Protein content of DMSO-treated mouse C2C12 myotubes (1 to 213 of 3628)

C2C12 is a mouse myoblast line that fuses into multinucleated myotubes when switched to differentiation conditions, and it is widely used as a model of skeletal muscle. These myotubes received only DMSO, the solvent used to deliver the kinase inhibitor sorafenib, and serve as the untreated reference. Proteins were extracted from whole cells, separated by gel electrophoresis and identified by label-free mass spectrometry.

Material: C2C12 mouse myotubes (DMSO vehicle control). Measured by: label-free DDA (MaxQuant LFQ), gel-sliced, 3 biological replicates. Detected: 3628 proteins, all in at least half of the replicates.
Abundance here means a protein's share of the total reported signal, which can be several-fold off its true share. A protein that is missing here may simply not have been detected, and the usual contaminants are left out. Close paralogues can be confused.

rank	gene	name	amount (ppm)
1	Ppia	Peptidyl-prolyl cis-trans isomerase A	22000
2	Lgals1	Galectin-1	17000
3	Myl11	Myosin regulatory light chain 11	12000
4	Ywhaz	14-3-3 protein zeta/delta	11000
5	Pfn1	Profilin-1	9300
6	Rps20	Small ribosomal subunit protein uS10	8900
7	Rpl27a	Large ribosomal subunit protein uL15	8200
8	Rps13	Small ribosomal subunit protein uS15	6800
9	Myl12b	Myosin regulatory light chain 12B	6600
10	Sod1	Superoxide dismutase [Cu-Zn]	6400
11	Rpl31	Large ribosomal subunit protein eL31	6300
12	Rps25	Small ribosomal subunit protein eS25	6300
13	Rps15a	Small ribosomal subunit protein uS8	6200
14	Cyb5b	Cytochrome b5 type B	6100
15	Rps14	Small ribosomal subunit protein uS11	5900
16	Anxa2	Annexin A2	5900
17	Cryab	Alpha-crystallin B chain	5900
18	Actg1	Actin, cytoplasmic 2	5800
19	Rps16	Small ribosomal subunit protein uS9	5700
20	Rpl22	Large ribosomal subunit protein eL22	5400
21	Ldha	L-lactate dehydrogenase A chain	5400
22	Rps26	Small ribosomal subunit protein eS26	5300
23	Arhgdia	Rho GDP-dissociation inhibitor 1	5100
24	Rpl27	Large ribosomal subunit protein eL27	5100
25	Rpl12	Large ribosomal subunit protein uL11	5000
26	Rpl26	Large ribosomal subunit protein uL24	5000
27	Vim	Vimentin	5000
28	Rps19	Small ribosomal subunit protein eS19	4900
29	Ube2n	Ubiquitin-conjugating enzyme E2 N	4800
30	Rps12	Small ribosomal subunit protein eS12	4700
31	Myl6	Myosin light polypeptide 6	4700
32	Des	Desmin	4600
33	Tuba1b	Tubulin alpha-1B chain	4600
34	Lgals3	Galectin-3	4400
35	Prdx5	Peroxiredoxin-5, mitochondrial	4400
36	Cyb5r3	NADH-cytochrome b5 reductase 3	4400
37	Rps18	Small ribosomal subunit protein uS13	4300
38	Mdh2	Malate dehydrogenase, mitochondrial	4300
39	Pebp1	Phosphatidylethanolamine-binding protein 1	4300
40	Gstp1	Glutathione S-transferase P 1	4300
41	Anxa5	Annexin A5	4200
42	Hspb1	Heat shock protein beta-1	4000
43	Acta1	Actin, alpha skeletal muscle	4000
44	Tubb4b/Tubb4a	Tubulin beta-4B chain	4000
45	Atp5f1d	ATP synthase F(1) complex subunit delta, mitochondrial	3900
46	Rps10	Small ribosomal subunit protein eS10	3800
47	Map1lc3a/Map1lc3b	Microtubule-associated protein 1 light chain 3 alpha	3800
48	Pgam1	Phosphoglycerate mutase 1	3800
49	Fkbp1a	Peptidyl-prolyl cis-trans isomerase FKBP1A	3800
50	Prdx1	Peroxiredoxin-1	3700
51	Rpl28	Large ribosomal subunit protein eL28	3700
52	Dmd	Dystrophin	3700
53	Rbm3	RNA-binding protein 3	3600
54	Arf1/Arf3	ADP-ribosylation factor 1	3500
55	Tagln2	Transgelin-2	3400
56	Myl4	Myosin light chain 4	3300
57	Tpi1	Triosephosphate isomerase	3300
58	Slc26a2	Sulfate transporter	3300
59	Prdx4	Peroxiredoxin-4	3200
60	Rps11	Small ribosomal subunit protein uS17	3200
61	Ywhag	14-3-3 protein gamma	3200
62	Atp5po	ATP synthase peripheral stalk subunit OSCP, mitochondrial	3100
63	Rps9	Small ribosomal subunit protein uS4	3100
64	Hist2h2aa1/H2ac20/H2ac13/…	Histone H2A type 2-A	3000
65	Ssr4	Translocon-associated protein subunit delta	3000
66	Slc25a4	ADP/ATP translocase 1	3000
67	Mif	Macrophage migration inhibitory factor	3000
68	Gapdh	Glyceraldehyde-3-phosphate dehydrogenase	3000
69	Eif5a	Eukaryotic translation initiation factor 5A-1	3000
70	Rpl23	Large ribosomal subunit protein uL14	2900
71	Eef1a1	Elongation factor 1-alpha 1	2900
72	Abracl	Costars family protein ABRACL	2800
73	Tubb2b/Tubb2a	Tubulin beta-2B chain	2800
74	Prdx2	Peroxiredoxin-2	2800
75	Cox5a	Cytochrome c oxidase subunit 5A, mitochondrial	2700
76	Rps4x	Small ribosomal subunit protein eS4	2700
77	Myl1/Myl3	Myosin light chain 1/3, skeletal muscle isoform	2700
78	Rpl18	Large ribosomal subunit protein eL18	2700
79	Rtn2	Reticulon-2	2700
80	Arpc4	Actin-related protein 2/3 complex subunit 4	2600
81	Mdh1	Malate dehydrogenase, cytoplasmic	2600
82	Ccdc39	Coiled-coil domain-containing protein 39	2600
83	Btf3	Transcription factor BTF3	2500
84	Phb2	Prohibitin-2	2500
85	Anxa3	Annexin A3	2500
86	Rps3	Small ribosomal subunit protein uS3	2500
87	Anxa6	Annexin A6	2400
88	Rpl35a	Large ribosomal subunit protein eL33	2400
89	Eno1	Alpha-enolase	2400
90	Ppib	Peptidyl-prolyl cis-trans isomerase B	2300
91	Rpl13	Large ribosomal subunit protein eL13	2300
92	Apoo	MICOS complex subunit Mic26	2300
93	Tpm3	Tropomyosin alpha-3 chain	2300
94	Ube2v2	Ubiquitin-conjugating enzyme E2 variant 2	2300
95	Rpl21	Large ribosomal subunit protein eL21	2300
96	Rps3a	Small ribosomal subunit protein eS1	2200
97	Cfl1	Cofilin-1	2200
98	Plp2	Proteolipid protein 2	2200
99	Rpl8	Large ribosomal subunit protein uL2	2100
100	Rps6	Small ribosomal subunit protein eS6	2100
101	Ywhaq	14-3-3 protein theta	2100
102	Cox4i1	Cytochrome c oxidase subunit 4 isoform 1, mitochondrial	2100
103	Crip1	Cysteine-rich protein 1	2000
104	Rpl7	Large ribosomal subunit protein uL30	2000
105	Ak1	Adenylate kinase isoenzyme 1	2000
106	Arpc3	Actin-related protein 2/3 complex subunit 3	2000
107	Npc2	NPC intracellular cholesterol transporter 2	2000
108	Cotl1	Coactosin-like protein	2000
109	Rpl32	Large ribosomal subunit protein eL32	2000
110	Rpl30	Large ribosomal subunit protein eL30	2000
111	Rpl24	Large ribosomal subunit protein eL24	1900
112	Vps29	Vacuolar protein sorting-associated protein 29	1900
113	Esd	S-formylglutathione hydrolase	1900
114	Hsp90ab1	Heat shock protein HSP 90-beta	1900
115	Atp5f1a	ATP synthase F(1) complex subunit alpha, mitochondrial	1900
116	Clic1	Chloride intracellular channel protein 1	1900
117	Rpl14	Large ribosomal subunit protein eL14	1800
118	Ywhab	14-3-3 protein beta/alpha	1800
119	Rps8	Small ribosomal subunit protein eS8	1800
120	Elob	Elongin-B	1800
121	Phb1	Prohibitin 1	1800
122	Pkm	Pyruvate kinase PKM	1800
123	Clic4	Chloride intracellular channel protein 4	1800
124	Rap1b/Rap1a	Ras-related protein Rap-1b	1800
125	Rpl10/Rpl10l	Large ribosomal subunit protein uL16	1700
126	Mtco2	Cytochrome c oxidase subunit 2	1700
127	Atp5f1b	ATP synthase F(1) complex catalytic subunit beta, mitochondrial	1700
128	Ttn	Titin	1700
129	Aldoa	Fructose-bisphosphate aldolase A	1700
130	Rps5	Small ribosomal subunit protein uS7	1700
131	Hspa8	Heat shock cognate 71 kDa protein	1700
132	Sh3bgrl3	SH3 domain-binding glutamic acid-rich-like protein 3	1700
133	Uqcrq	Cytochrome b-c1 complex subunit 8	1700
134	Ran	GTP-binding nuclear protein Ran	1600
135	Bax	Apoptosis regulator BAX	1600
136	Psmb2	Proteasome subunit beta type-2	1600
137	Cox6c	Cytochrome c oxidase subunit 6C	1600
138	Ndufb4	NADH dehydrogenase [ubiquinone] 1 beta subcomplex subunit 4	1600
139	Tnni1	Troponin I, slow skeletal muscle	1600
140	Ppp3ca	Protein phosphatase 3 catalytic subunit alpha	1600
141	Acp1	Low molecular weight phosphotyrosine protein phosphatase	1500
142	Pgk1	Phosphoglycerate kinase 1	1500
143	Nes	Nestin	1500
144	Ndufc2	NADH dehydrogenase [ubiquinone] 1 subunit C2	1500
145	Dusp3	Dual specificity protein phosphatase 3	1500
146	Psma7	Proteasome subunit alpha type-7	1500
147	Rplp1	Large ribosomal subunit protein P1	1500
148	Ppic	Peptidyl-prolyl cis-trans isomerase C	1400
149	Rbfox2/Rbfox1	RNA binding protein fox-1 homolog 2	1400
150	Hadh	Hydroxyacyl-coenzyme A dehydrogenase, mitochondrial	1400
151	Akr1b1	Aldo-keto reductase family 1 member B1	1400
152	Srsf2	Serine/arginine-rich splicing factor 2	1400
153	Uba52/Rps27a/Ubb/…	Ubiquitin-ribosomal protein eL40 fusion protein	1400
154	Glo1	Lactoylglutathione lyase	1400
155	Rpl19	Large ribosomal subunit protein eL19	1400
156	Rps2	Small ribosomal subunit protein uS5	1400
157	Rpl9	Large ribosomal subunit protein uL6	1400
158	Rpl15	Large ribosomal subunit protein eL15	1400
159	H2bc4/H2bc18/H2bc9/…	Histone H2B type 1-C/E/G	1400
160	Tpm4	Tropomyosin alpha-4 chain	1400
161	Anxa8	Annexin A8	1400
162	Psma1	Proteasome subunit alpha type-1	1400
163	Rack1	Small ribosomal subunit protein RACK1	1400
164	Prdx3	Thioredoxin-dependent peroxide reductase, mitochondrial	1300
165	Lrrc59	Leucine-rich repeat-containing protein 59	1300
166	Eef2	Elongation factor 2	1300
167	Rpl6	Large ribosomal subunit protein eL6	1300
168	Rpl13a	Large ribosomal subunit protein uL13	1300
169	Rpl7a	Large ribosomal subunit protein eL8	1300
170	Psmd8	26S proteasome non-ATPase regulatory subunit 8	1300
171	Serpinh1	Serpin H1	1300
172	Myh9	Myosin-9	1300
173	Snrpd1	Small nuclear ribonucleoprotein Sm D1	1300
174	Tuba1a/Tuba3a	Tubulin alpha-1A chain	1300
175	Sec61b	Protein transport protein Sec61 subunit beta	1300
176	Rps24	Small ribosomal subunit protein eS24	1300
177	Rab7a	Ras-related protein Rab-7a	1300
178	Snx3	Sorting nexin-3	1300
179	Prdx6	Peroxiredoxin-6	1300
180	Fabp3	Fatty acid-binding protein, heart	1300
181	Tubb6	Tubulin beta-6 chain	1300
182	Ywhah	14-3-3 protein eta	1300
183	Rps7	Small ribosomal subunit protein eS7	1200
184	Rps15	Small ribosomal subunit protein uS19	1200
185	Eif1b/Eif1	Eukaryotic translation initiation factor 1b	1200
186	Atp5pb	ATP synthase peripheral stalk subunit b, mitochondrial	1200
187	Rpl10a	Large ribosomal subunit protein uL1	1200
188	Vamp3	Vesicle-associated membrane protein 3	1200
189	Cnpy2	Protein canopy homolog 2	1200
190	Fam162a	Protein FAM162A	1200
191	Arf5	ADP-ribosylation factor 5	1200
192	Ndufs4	NADH dehydrogenase [ubiquinone] iron-sulfur protein 4, mitochondrial	1200
193	Eif4h	Eukaryotic translation initiation factor 4H	1200
194	Etfb	Electron transfer flavoprotein subunit beta	1200
195	Rpsa	Small ribosomal subunit protein uS2	1100
196	Pdhb	Pyruvate dehydrogenase E1 component subunit beta, mitochondrial	1100
197	Rab10	Ras-related protein Rab-10	1100
198	Apobec2	C->U-editing enzyme APOBEC-2	1100
199	Prph	Peripherin	1100
200	Slc25a3	Solute carrier family 25 member 3	1100
201	Srp14	Signal recognition particle 14 kDa protein	1100
202	Uqcrfs1	Cytochrome b-c1 complex subunit Rieske, mitochondrial	1100
203	Flnc	Filamin-C	1100
204	Nudt2	Bis(5'-nucleosyl)-tetraphosphatase [asymmetrical]	1100
205	Psma5	Proteasome subunit alpha type-5	1100
206	Ndufa12	NADH dehydrogenase [ubiquinone] 1 alpha subcomplex subunit 12	1100
207	Ywhae	14-3-3 protein epsilon	1100
208	Etfa	Electron transfer flavoprotein subunit alpha, mitochondrial	1100
209	Capns1	Calpain small subunit 1	1100
210	Csrp1	Cysteine and glycine-rich protein 1	1100
211	Ndufa13	NADH dehydrogenase [ubiquinone] 1 alpha subcomplex subunit 13	1100
212	Pdcd6	Programmed cell death protein 6	1000
213	Pdia6	Protein disulfide-isomerase A6	1000

Alongside ubiquitous abundant proteins such as cyclophilin A, galectin-1, profilin-1 and many ribosomal subunits, the top of the list carries muscle-lineage proteins including myosin regulatory light chain 11, desmin, skeletal alpha-actin and alpha-crystallin B. Cultured myotubes are never fully differentiated, so undifferentiated myoblast proteins such as vimentin are also prominent.